Title: C-signal (RHTO_05523) in Rhodotorula toruloides

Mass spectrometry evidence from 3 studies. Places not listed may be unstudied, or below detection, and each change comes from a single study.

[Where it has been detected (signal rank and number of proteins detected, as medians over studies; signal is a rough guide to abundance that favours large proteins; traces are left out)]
  cultured cells	no. 680 of 3000 (2 studies, 260 to 1100)

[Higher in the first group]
  xylose vs glucose as sole carbon source, in Rhodotorula toruloides CBS 14 cells grown in batch bioreactor cultures under nitrogen limitation: 4.3× (n=3)
  adapted strain with 20 mmol/L H2O2 (171 h) vs parental strain without H2O2 (168 h), both in late stationary phase, in Rhodotorula toruloides cells grown on xylose in batch bioreactors: 3.7× (n=3)
  xylose vs glucose as carbon source, exponential phase, in Rhodotorula toruloides CCT 7815 cells grown in batch bioreactors in chemically defined mineral medium: 40× (n=2)

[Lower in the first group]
  120 h stationary phase vs 48 h exponential phase, in Rhodotorula toruloides cells grown on xylose in batch bioreactors: 1.8× (n=3)
  168 h late stationary phase vs 48 h exponential phase, in Rhodotorula toruloides cells grown on xylose in batch bioreactors: 2.7× (n=3)